## Xenopus laevis 10 kDa chaperonin (hspe1.S)

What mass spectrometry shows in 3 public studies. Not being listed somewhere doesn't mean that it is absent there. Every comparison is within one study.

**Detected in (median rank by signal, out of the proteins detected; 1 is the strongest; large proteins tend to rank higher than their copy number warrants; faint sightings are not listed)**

- animal cap blastomeres [no. 12 of 740 (1 study)]
- oocytes [no. 130 of 5100 (1 study)]
- D11 blastomere [no. 120 of 430 (1 study)]

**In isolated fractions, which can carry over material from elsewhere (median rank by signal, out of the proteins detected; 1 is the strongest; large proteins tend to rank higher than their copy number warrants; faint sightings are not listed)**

- D11 blastomere, aspirated subcellular portion [no. 140 of 1200 (1 study)]